BT_3979 Putative methyltransferase, Bacteroides thetaiotaomicron [Q8A0P2]

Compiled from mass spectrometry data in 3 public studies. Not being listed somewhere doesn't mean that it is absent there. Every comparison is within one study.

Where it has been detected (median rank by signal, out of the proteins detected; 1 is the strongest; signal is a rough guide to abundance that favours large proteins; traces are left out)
- cultured cells (Bacteroides thetaiotaomicron with Agathobacter rectalis) | rank 1100 of 2000 (1 study)
- cultured cells | rank 1300 of 2100 (2 studies, 1000 to 1500)

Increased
- egg-white protein vs glucose as sole carbon source [Bacteroides thetaiotaomicron VPI-5482 cultures in minimal medium]: quantified only in Egg white (n=3)
- mucin vs glucose as sole carbon source [Bacteroides thetaiotaomicron VPI-5482 cultures in minimal medium]: quantified only in Mucin (n=3)
- soy protein vs glucose as sole carbon source [Bacteroides thetaiotaomicron VPI-5482 cultures in minimal medium]: quantified only in Soy protein (n=3)
- yeast protein vs glucose as sole carbon source [Bacteroides thetaiotaomicron VPI-5482 cultures in minimal medium]: quantified only in Yeast protein (n=3)